**Neurospora crassa ena-1 P-type Na(+) transporter [Q1K506]**

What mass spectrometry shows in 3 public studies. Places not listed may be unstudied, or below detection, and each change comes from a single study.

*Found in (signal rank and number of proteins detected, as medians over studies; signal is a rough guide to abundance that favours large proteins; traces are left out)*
- mycelium  no. 930 of 3600 (1 study)
- cultured cells  no. 1200 of 3200 (2 studies, 780 to 1700)
- conidia  no. 1500 of 3600 (1 study)